## HSPA4L – Heat shock protein family A (Hsp70) member 4 like in Callithrix jacchus [F7DZL3]

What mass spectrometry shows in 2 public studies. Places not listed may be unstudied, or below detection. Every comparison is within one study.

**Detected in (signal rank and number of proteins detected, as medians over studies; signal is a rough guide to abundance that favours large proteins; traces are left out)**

  testis: #77 of 2500 (1 study)
  testicular peritubular cells: #1100 of 2200 (1 study)

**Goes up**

  bleomycin (25 µg/ml, 24 h, analysed after 10 days) vs DMSO vehicle — immortalized marmoset testicular peritubular cells (iMKTPC) in culture — 1.6x (n=4)